Title: CSTF1 (Cleavage stimulation factor 50 kDa subunit), Sus scrofa

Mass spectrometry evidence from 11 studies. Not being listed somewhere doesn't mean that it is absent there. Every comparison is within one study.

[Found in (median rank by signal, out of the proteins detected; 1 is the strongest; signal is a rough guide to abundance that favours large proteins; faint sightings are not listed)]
granulosa cells | #820 of 4300 (1 study)
peripheral blood mononuclear cells | #1200 of 2800 (1 study)
pancreatic ductal organoids | #2600 of 8300 (1 study)
liver | #2700 of 5600 (1 study)
pituitary gland | #3100 of 6400 (1 study)
endometrium | #2900 of 5100 (1 study)
right ventricle | #2900 of 5000 (1 study)
right atrium | #3000 of 5200 (1 study)
left atrium | #3000 of 5200 (1 study)
pancreas | #3300 of 6500 (2 studies, 2400 to 4300)
left ventricle | #3000 of 5000 (1 study)
lung | #3800 of 6100 (1 study)

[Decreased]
6 months vs 0 months old, small-body Lijiang pigs — longissimus dorsi muscle of small-body Lijiang pigs — 1.6x (n=3)